Saccharomyces cerevisiae UBX5 UBX domain-containing protein 5

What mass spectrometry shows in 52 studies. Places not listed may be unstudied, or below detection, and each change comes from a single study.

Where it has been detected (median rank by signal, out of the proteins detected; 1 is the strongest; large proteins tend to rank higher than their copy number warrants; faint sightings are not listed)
• meiotic cells; no. 1100 of 2600 (1 study)
• cultured cells; no. 1800 of 3600 (45 studies, middle half 1400 to 2100)
• colonies; no. 1700 of 2500 (1 study)

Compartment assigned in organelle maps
• cytosol; yeast cells

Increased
• wild-type Saccharomyces cerevisiae cells grown in SCD medium | tunicamycin (4 h) vs untreated | 1.6-fold (n=4)
• wild-type Saccharomyces cerevisiae cells grown in SCD medium | tunicamycin (4 h) vs untreated, in rpn4 deletion cells | 2.1-fold (n=4)
• diploid SK1 budding yeast cells | 10 h vs 0 h in sporulation medium | 1.7-fold (n=3)
• clarified lysate of Saccharomyces cerevisiae BY4742 cells from log-phase culture | desiccated and rehydrated soluble fraction vs total lysate | 1.8-fold (n=3)

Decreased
• Saccharomyces cerevisiae cells | 2 h recovery vs YPE growth, wild type | 1.8-fold (n=3)

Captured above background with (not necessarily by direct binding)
• anti-GFP pull-downs from Saccharomyces cerevisiae cells expressing GFP or GFP-Sgt1 | GFP-Sgt1 pull-down vs GFP alone, at 30 °C | 2-fold (n=4)

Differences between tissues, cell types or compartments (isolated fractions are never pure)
• Saccharomyces cerevisiae cells expressing Rtn1 bait grown in SCD complete medium | Rtn1-isolated ER membranes vs whole cell lysate | 1.4-fold lower (n=3)

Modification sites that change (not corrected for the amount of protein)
• S139 phosphorylation (Q06682): Saccharomyces cerevisiae cells grown in SD medium | 8 days of starvation vs exponential growth, both untreated | quantified only in day 8 untreated (n=3)
• S139 phosphorylation (Q06682): Saccharomyces cerevisiae BY4741 cells | starvation vs exponential growth | 2.4-fold higher (n=2)